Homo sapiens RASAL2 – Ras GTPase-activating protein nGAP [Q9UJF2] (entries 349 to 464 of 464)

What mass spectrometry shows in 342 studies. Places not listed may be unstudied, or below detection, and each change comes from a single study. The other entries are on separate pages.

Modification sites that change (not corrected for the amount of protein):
- S16 phosphorylation (Q9UJF2): human pluripotent stem cells differentiating into cerebral organoids; 4 days vs 0 min of differentiation: 1.5-fold higher (n=4)
- S634 phosphorylation (Q9UJF2): human DLD-1 cells; 10% serum (10 min) vs untreated: 140-fold lower (n=4)
- S634 phosphorylation (Q9UJF2): human ML-1 cells; 10% serum (10 min) vs untreated: 40-fold lower (n=4)
- S635 phosphorylation (Q9UJF2): human DLD-1 cells; 10% serum (10 min) vs untreated: 36-fold higher (n=4)
- S635 phosphorylation (Q9UJF2): human MIA PaCa-2 cells; 10% serum (10 min) vs untreated: 3.1-fold lower (n=4)
- S641 phosphorylation (Q9UJF2): human cardiac myocytes (HCM) in culture; 10% serum (10 min) vs untreated: 5.4-fold lower (n=4)
- S641 phosphorylation (Q9UJF2): human DLD-1 cells; 10% serum (10 min) vs untreated: 1.7-fold lower (n=4)
- S641 phosphorylation (Q9UJF2): human HaCaT cells; 10% serum (10 min) vs untreated: 4.4-fold lower (n=4)
- S641 phosphorylation (Q9UJF2): human MIA PaCa-2 cells; 10% serum (10 min) vs untreated: 5.4-fold lower (n=4)
- S641 phosphorylation (Q9UJF2): human ML-1 cells; 10% serum (10 min) vs untreated: 3.1-fold lower (n=4)
- S663 phosphorylation (Q9UJF2): human ACHN kidney cancer cells with scrambled shRNA; 24 h after ionizing irradiation vs not irradiated, scrambled shRNA: 4.2-fold lower (n=4)
- S663 phosphorylation (Q9UJF2): human cardiac myocytes (HCM) in culture; 10% serum (10 min) vs untreated: 34-fold higher (n=4)
- S663 phosphorylation (Q9UJF2): human HaCaT cells; 10% serum (10 min) vs untreated: 2.8-fold higher (n=4)
- S663 phosphorylation (Q9UJF2): human ML-1 cells; 10% serum (10 min) vs untreated: 4.2-fold higher (n=4)
- S663 phosphorylation (Q9UJF2): human retinal pigment epithelial cells; USP7 inhibitor (2 h) vs untreated: 1.9-fold higher (n=3)
- S663 phosphorylation (Q9UJF2): human retinal pigment epithelial cells; USP7 inhibitor (4 h) vs untreated: 2.3-fold higher (n=2)
- S663 phosphorylation (Q9UJF2): human retinal pigment epithelial cells; okadaic acid vs untreated: 1.7-fold higher (n=3)
- S663 phosphorylation (Q9UJF2): human RPE1 epithelial cells; DYRK1B-SFB overexpression (doxycycline, 36 h) vs DYRK1B control line: 1.4-fold lower (n=2)
- S663 phosphorylation (Q9UJF2): human pluripotent stem cells differentiating into cerebral organoids; 8 days vs 0 min of differentiation: 1.4-fold higher (n=4)
- S663 phosphorylation (Q9UJF2): CMAS knockout THP-1 macrophages stimulated with LPS; lipid-tethered Siglec-9 glycopolypeptide vs vehicle, both with LPS for 5 min: 2.7-fold higher (n=3)
- S665 phosphorylation (Q9UJF2): human A549 cells; HBSS starvation (1 h) vs fed DMEM: 2.2-fold higher (n=6)
- S665 phosphorylation (Q9UJF2): human ML-1 cells; 10% serum (10 min) vs untreated: 1.7-fold lower (n=4)
- S665 phosphorylation (Q9UJF2): human OVCAR5 ovarian cancer cells; cisplatin for 24 h vs untreated, V5-CT45 cells: 2.8-fold lower (n=4)
- S665 phosphorylation (Q9UJF2): human U251 glioblastoma cells; 10 µM ALGERNON (72 h) vs untreated: 1.9-fold higher (n=4)
- S685 phosphorylation (Q9UJF2): human HaCaT cells; 10% serum (10 min) vs untreated: 5.4-fold lower (n=4)
- S692 phosphorylation (Q9UJF2): human HaCaT cells; 10% serum (10 min) vs untreated: 9.4-fold lower (n=4)
- S70 phosphorylation (Q9UJF2): human ML-1 cells; 10% serum (10 min) vs untreated: 2.2-fold lower (n=4)
- S708 phosphorylation (Q9UJF2): human DLD-1 cells; 10% serum (10 min) vs untreated: 3.8-fold lower (n=4)
- S708 phosphorylation (Q9UJF2): human HaCaT cells; 10% serum (10 min) vs untreated: 6.6-fold lower (n=4)
- S708 phosphorylation (Q9UJF2): human ML-1 cells; 10% serum (10 min) vs untreated: 5.6-fold lower (n=4)
- S736 phosphorylation (Q9UJF2): human A549 cells; HBSS starvation (1 h) vs fed DMEM: 1.8-fold lower (n=6)
- S736 phosphorylation (Q9UJF2): human cardiac myocytes (HCM) in culture; 10% serum (10 min) vs untreated: 110-fold lower (n=4)
- S736 phosphorylation (Q9UJF2): human DLD-1 cells; 10% serum (10 min) vs untreated: 1.6-fold lower (n=4)
- S736 phosphorylation (Q9UJF2): human NCI-H358 lung cancer cells; MRTX1257 (24 h) vs DMSO: 1.4-fold higher (n=4)
- S736 phosphorylation (Q9UJF2): human HaCaT cells; 10% serum (10 min) vs untreated: 2.2-fold lower (n=4)
- S736 phosphorylation (Q9UJF2): human HCT116 cells; Salmonella infection (30 min) vs uninfected: 2.6-fold lower (n=3)
- S736 phosphorylation (Q9UJF2): human HCT116 cells; Salmonella infection for 2 h vs 30 min: 1.9-fold higher (n=3)
- S736 phosphorylation (Q9UJF2): human MIA PaCa-2 cells; 10% serum (10 min) vs untreated: 2-fold lower (n=4)
- S736 phosphorylation (Q9UJF2): human ML-1 cells; 10% serum (10 min) vs untreated: 3.9-fold lower (n=4)
- S736 phosphorylation (Q9UJF2): human U251 glioblastoma cells; 10 µM ALGERNON (72 h) vs untreated: 1.8-fold lower (n=4)
- S739 phosphorylation (Q9UJF2): human cardiac myocytes (HCM) in culture; 10% serum (10 min) vs untreated: 17-fold lower (n=4)
- S739 phosphorylation (Q9UJF2): human DLD-1 cells; 10% serum (10 min) vs untreated: 2-fold lower (n=4)
- S739 phosphorylation (Q9UJF2): human HaCaT cells; 10% serum (10 min) vs untreated: 7.5-fold lower (n=4)
- S739 phosphorylation (Q9UJF2): human HCT116 cells; Salmonella infection (30 min) vs uninfected: 3.2-fold lower (n=3)
- S739 phosphorylation (Q9UJF2): human HCT116 cells; Salmonella infection for 2 h vs 30 min: 2-fold higher (n=3)
- S739 phosphorylation (Q9UJF2): human MIA PaCa-2 cells; 10% serum (10 min) vs untreated: 2.1-fold lower (n=4)
- S739 phosphorylation (Q9UJF2): human ML-1 cells; 10% serum (10 min) vs untreated: 4.7-fold lower (n=4)
- S739 phosphorylation (Q9UJF2): human U251 glioblastoma cells; 10 µM ALGERNON (72 h) vs untreated: 1.8-fold lower (n=4)
- S754 phosphorylation (Q9UJF2): human ML-1 cells; 10% serum (10 min) vs untreated: 1.7-fold higher (n=4)
- S758 phosphorylation (Q9UJF2): human 59M ovarian cancer cells; CT45 siRNA vs control siRNA, untreated: 1.6-fold lower (n=4)
- S758 phosphorylation (Q9UJF2): human cardiac myocytes (HCM) in culture; 10% serum (10 min) vs untreated: 18-fold lower (n=4)
- S758 phosphorylation (Q9UJF2): human DLD-1 cells; 10% serum (10 min) vs untreated: 3.3-fold lower (n=4)
- S758 phosphorylation (Q9UJF2): human HaCaT cells; 10% serum (10 min) vs untreated: 5.4-fold lower (n=4)
- S758 phosphorylation (Q9UJF2): human HEK293 cells; 14H SGK inhibitor vs DMSO, both with IGF1: 5.3-fold lower (n=3)
- S758 phosphorylation (Q9UJF2): human HepG2 cells; 10% serum (10 min) vs untreated: 1.7-fold lower (n=4)
- S758 phosphorylation (Q9UJF2): human MIA PaCa-2 cells; 10% serum (10 min) vs untreated: 4.5-fold lower (n=4)
- S758 phosphorylation (Q9UJF2): human ML-1 cells; 10% serum (10 min) vs untreated: 6.6-fold lower (n=4)
- S758 phosphorylation (Q9UJF2): differentiated human SGBS adipocytes at day 12; 2 µM rosiglitazone vs solvent control: quantified only in solvent (n=4)
- S758 phosphorylation (Q9UJF2): differentiated human SGBS adipocytes at day 12 vs human SGBS preadipocytes; differentiated adipocytes (solvent) vs preadipocytes: quantified only in solvent (n=4)
- S758 phosphorylation (Q9UJF2): human SH-SY5Y neuroblastoma cells, serum-starved for 4 h; IGF-1 (10 nM, 15 min) vs unstimulated: 1.8-fold lower (n=6)
- S758 phosphorylation (Q9UJF2): human SH-SY5Y neuroblastoma cells, serum-starved for 4 h; 1Ins analog (10 nM, 15 min) vs unstimulated: 2.1-fold lower (n=6)
- S758 phosphorylation (Q9UJF2): human pluripotent stem cells differentiating into cerebral organoids; 4 days vs 0 min of differentiation: 1.4-fold lower (n=4)
- S803 phosphorylation (Q9UJF2): washed blood platelets from healthy adult volunteers; CRP-XL (10 µg/ml, 5 min) vs resting: 2.2-fold lower (n=5)
- S803 phosphorylation (Q9UJF2): human cardiac myocytes (HCM) in culture; 10% serum (10 min) vs untreated: 6.5-fold lower (n=4)
- S803 phosphorylation (Q9UJF2): human ML-1 cells; 10% serum (10 min) vs untreated: 2.3-fold lower (n=4)
- S803 phosphorylation (Q9UJF2): human retinal pigment epithelial cells; okadaic acid vs untreated: 1.3-fold higher (n=3)
- S830 phosphorylation (Q9UJF2): human MIA PaCa-2 cells; 10% serum (10 min) vs untreated: 2.4-fold lower (n=4)
- S830 phosphorylation (Q9UJF2): human ML-1 cells; 10% serum (10 min) vs untreated: 1.5-fold lower (n=4)
- S838 and/or S841 phosphorylation (Q9UJF2): human retinal pigment epithelial cells; USP7 inhibitor (2 h) vs untreated: 1.5-fold higher (n=3)
- S838 and/or S841 phosphorylation (Q9UJF2): human retinal pigment epithelial cells; USP7 inhibitor (4 h) vs untreated: 1.8-fold higher (n=2)
- S841 phosphorylation (Q9UJF2): human NCI-H358 lung cancer cells; MRTX1257 (24 h) vs DMSO: 1.3-fold higher (n=4)
- S841 phosphorylation (Q9UJF2): human liver cancer cells; PIM3 overexpression vs control: 1.8-fold higher (n=3)
- S841 phosphorylation (Q9UJF2): human OVCAR5 ovarian cancer cells; cisplatin for 24 h vs untreated, V5-CT45 cells: 2.4-fold higher (n=4)
- S841 phosphorylation (Q9UJF2): human RPE-1 retinal pigment epithelial cells; DYRK1A(WT)-SFB overexpression vs parental: 1.5-fold higher (n=4)
- S841 phosphorylation (Q9UJF2): human U251 glioblastoma cells; 10 µM ALGERNON (72 h) vs untreated: 1.8-fold lower (n=4)
- S864 phosphorylation (Q9UJF2): human U251 glioblastoma cells; 10 µM L41 (72 h) vs untreated: 1.7-fold lower (n=4)
- S89 phosphorylation (Q9UJF2): human BT-474 cells; 10% serum (10 min) vs untreated: 2.1-fold lower (n=4)
- S89 phosphorylation (Q9UJF2): human cardiac myocytes (HCM) in culture; 10% serum (10 min) vs untreated: 3.1-fold lower (n=4)
- S89 phosphorylation (Q9UJF2): human DLD-1 cells; 10% serum (10 min) vs untreated: 1.9-fold lower (n=4)
- S89 phosphorylation (Q9UJF2): human ML-1 cells; 10% serum (10 min) vs untreated: 2.1-fold lower (n=4)
- S89 phosphorylation (Q9UJF2): human OVCAR5 ovarian cancer cells; cisplatin for 24 h vs untreated, V5 control cells: 1.7-fold lower (n=4)
- S89 phosphorylation (Q9UJF2): human retinal pigment epithelial cells; okadaic acid vs untreated: 1.4-fold lower (n=3)
- S928 phosphorylation (Q9UJF2): human NCI-H358 lung cancer cells; MRTX1257 (24 h) vs DMSO: 2-fold higher (n=4)
- S928 phosphorylation (Q9UJF2): human NCI-H358 lung cancer cells; MRTX1257 (72 h) vs DMSO: 1.4-fold higher (n=4)
- S928 phosphorylation (Q9UJF2): human MIA PaCa-2 cells; 10% serum (10 min) vs untreated: 2.4-fold lower (n=4)
- S928 phosphorylation (Q9UJF2): human RC-K8 lymphoma cell clones; ZNF217 knockout vs wild type: 3.4-fold higher (n=4)
- S928 phosphorylation (Q9UJF2): human retinal pigment epithelial cells; USP7 inhibitor (2 h) vs untreated: 1.7-fold higher (n=3)
- S928 phosphorylation (Q9UJF2): human retinal pigment epithelial cells; USP7 inhibitor (4 h) vs untreated: 1.4-fold higher (n=2)
- S928 phosphorylation (Q9UJF2): human retinal pigment epithelial cells; okadaic acid vs untreated: 1.9-fold lower (n=3)
- S95 phosphorylation (Q9UJF2): human OVCAR5 ovarian cancer cells; cisplatin for 24 h vs untreated, V5-CT45 cells: 1.7-fold higher (n=4)
- S954 phosphorylation (Q9UJF2): washed blood platelets from healthy adult volunteers; CRP-XL (10 µg/ml, 5 min) vs resting: 2.5-fold higher (n=5)
- S954 phosphorylation (Q9UJF2): human cardiac myocytes (HCM) in culture; 10% serum (10 min) vs untreated: 2.8-fold higher (n=4)
- S954 phosphorylation (Q9UJF2): human DLD-1 cells; 10% serum (10 min) vs untreated: 92-fold higher (n=4)
- S954 phosphorylation (Q9UJF2): human HaCaT cells; 10% serum (10 min) vs untreated: 5.9-fold higher (n=4)
- T620 phosphorylation (Q9UJF2): human cardiac myocytes (HCM) in culture; 10% serum (10 min) vs untreated: 4-fold lower (n=4)
- T620 phosphorylation (Q9UJF2): human NCI-H358 lung cancer cells; MRTX1257 (72 h) vs DMSO: 1.4-fold higher (n=4)
- T620 phosphorylation (Q9UJF2): human HaCaT cells; 10% serum (10 min) vs untreated: 340-fold lower (n=4)
- T620 phosphorylation (Q9UJF2): human MIA PaCa-2 cells; 10% serum (10 min) vs untreated: 5.5-fold lower (n=4)
- T620 phosphorylation (Q9UJF2): human ML-1 cells; 10% serum (10 min) vs untreated: 1.9-fold lower (n=4)
- T620 phosphorylation (Q9UJF2): human PANC-1 pancreatic carcinoma cells; vvDD-IL2 vaccinia virus infection vs mock: 1.3-fold lower (n=4)
- T620 phosphorylation (Q9UJF2): human RPE-1 retinal pigment epithelial cells; DYRK1A(WT)-SFB overexpression vs parental: 1.5-fold higher (n=4)
- T620 phosphorylation (Q9UJF2): human RPE-1 retinal pigment epithelial cells; kinase-dead DYRK1A(K188R)-SFB vs wild-type DYRK1A-SFB overexpression: 1.4-fold lower (n=4)
- T620 phosphorylation (Q9UJF2): human U251 glioblastoma cells; 10 µM ALGERNON (72 h) vs untreated: 1.6-fold lower (n=4)
- T734 phosphorylation (Q9UJF2): human HaCaT cells; 10% serum (10 min) vs untreated: 20-fold lower (n=4)
- T755 phosphorylation (Q9UJF2): human DLD-1 cells; 10% serum (10 min) vs untreated: 14-fold lower (n=4)
- T755 phosphorylation (Q9UJF2): human HaCaT cells; 10% serum (10 min) vs untreated: 2.1-fold lower (n=4)
- T755 phosphorylation (Q9UJF2): human ML-1 cells; 10% serum (10 min) vs untreated: 3.1-fold lower (n=4)
- T839 phosphorylation (Q9UJF2): human OVCAR5 ovarian cancer cells; cisplatin for 24 h vs untreated, V5 control cells: 2.5-fold higher (n=4)
- T839 phosphorylation (Q9UJF2): human OVCAR5 ovarian cancer cells; cisplatin for 24 h vs untreated, V5-CT45 cells: 2.9-fold higher (n=4)
- T865 phosphorylation (Q9UJF2): human OVCAR-8 ovarian cancer cells; brigatinib (2.5 µM, 24 h) vs untreated: 3-fold lower (n=3)
- T941 phosphorylation (Q9UJF2): human cardiac myocytes (HCM) in culture; 10% serum (10 min) vs untreated: 19-fold lower (n=4)
- T941 phosphorylation (Q9UJF2): human DLD-1 cells; 10% serum (10 min) vs untreated: 3.8-fold lower (n=4)
- T941 phosphorylation (Q9UJF2): human HaCaT cells; 10% serum (10 min) vs untreated: 23-fold lower (n=4)
- T941 phosphorylation (Q9UJF2): human ML-1 cells; 10% serum (10 min) vs untreated: 72-fold lower (n=4)
- T952 phosphorylation (Q9UJF2): human DLD-1 cells; 10% serum (10 min) vs untreated: 11-fold lower (n=4)
- Y691 phosphorylation (Q9UJF2): human HaCaT cells; 10% serum (10 min) vs untreated: 33-fold lower (n=4)